== CML35 Probable calcium-binding protein CML35 in Arabidopsis thaliana [P30188] ==

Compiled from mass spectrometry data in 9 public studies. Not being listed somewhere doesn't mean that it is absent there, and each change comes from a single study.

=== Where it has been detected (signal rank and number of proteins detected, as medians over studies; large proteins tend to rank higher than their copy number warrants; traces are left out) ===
• whole plant  #2700 of 10000 (1 study)
• leaf epidermis  #1800 of 3700 (1 study)
• leaf epidermis (Arabidopsis thaliana with Fusarium graminearum)  #2000 of 3600 (1 study)
• leaf  #2300 of 3700 (1 study)
• cell suspension culture  #3300 of 4800 (1 study)

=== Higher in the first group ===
• ciaf1-1 mutant vs wild type Col-0, in leaves of mature rosette of Arabidopsis thaliana: 1.5x (n=2)
• pNHP1 line vs wild type, in leaves of 28-day-old Arabidopsis thaliana plants: quantified only in pNHP1 (n=3)
• pNHP2 line vs wild type, in leaves of 28-day-old Arabidopsis thaliana plants: quantified only in pNHP2 (n=3)
• snap33-1 mutant vs wild type, in 12-day-old Arabidopsis thaliana seedlings: 2.1x (n=3)
• nitrogen starvation vs control with nitrogen, in Arabidopsis thaliana Col-0 plants: 8.4x (n=4)
• nitrogen starvation vs control with nitrogen, in atg5 knockout, in Arabidopsis thaliana plants: 13x (n=4)
• nitrogen starvation vs control with nitrogen, in atg7 knockout, in Arabidopsis thaliana plants: 6.5x (n=4)
• nitrogen starvation vs control with nitrogen, in atg8 nine-gene mutant, in Arabidopsis thaliana plants: 21x (n=4)

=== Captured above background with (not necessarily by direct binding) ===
• AHA-labelled click enrichment vs no-AHA control, in click-enriched newly synthesized proteins from Arabidopsis thaliana seedlings: quantified only in AHA unstressed (n=4)